## NCU02644 (DUF8032 domain-containing protein), Neurospora crassa

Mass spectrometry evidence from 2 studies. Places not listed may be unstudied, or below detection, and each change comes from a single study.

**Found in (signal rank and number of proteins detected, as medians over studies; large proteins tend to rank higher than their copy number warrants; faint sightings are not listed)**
  cultured cells	#860 of 2800 (1 study)
  conidia	#1500 of 3600 (1 study)
  mycelium	#2000 of 3600 (1 study)